Title: prr1, Transcription factor prr1 in Schizosaccharomyces pombe [O14283]

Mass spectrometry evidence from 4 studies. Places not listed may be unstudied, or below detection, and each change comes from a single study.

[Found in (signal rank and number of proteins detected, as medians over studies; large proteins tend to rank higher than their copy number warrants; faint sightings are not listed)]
cultured cells — rank 1700 of 3000 (2 studies, 1600 to 1800)

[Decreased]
phosphate-free medium for 8 h vs before starvation — Schizosaccharomyces pombe whole-cell lysates — 1.4x
phosphate-free medium for 12 h vs before starvation — Schizosaccharomyces pombe whole-cell lysates — 1.4x
phosphate-free medium for 24 h vs before starvation — Schizosaccharomyces pombe whole-cell lysates — 1.4x
phosphate starvation for 12 h vs phosphate-replete medium — culture medium of Schizosaccharomyces pombe cells grown in defined synthetic medium for 12 h — 1.8x (n=3)